Candida albicans CCP1, Cytochrome c peroxidase, mitochondrial

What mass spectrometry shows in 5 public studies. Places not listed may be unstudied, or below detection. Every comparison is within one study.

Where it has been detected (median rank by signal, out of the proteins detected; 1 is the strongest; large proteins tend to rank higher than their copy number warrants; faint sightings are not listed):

• cultured cells | no. 280 of 3600 (3 studies, 250 to 640)
• bone marrow-derived macrophages (Mus musculus with Candida albicans) | no. 1400 of 9300 (1 study)

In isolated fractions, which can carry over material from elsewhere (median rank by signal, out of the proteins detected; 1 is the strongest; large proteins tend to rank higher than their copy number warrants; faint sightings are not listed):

• cultured cells, mitochondria | no. 29 of 2000 (1 study)

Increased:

• gid5 deletion vs wild type, in Candida albicans cells: 1.6x (n=3)
• gid4 deletion vs wild type, before copper stress, in Candida albicans cells: 1.7x (n=3)
• gid4 deletion vs wild type, 15 min copper stress, in Candida albicans cells: 1.7x (n=3)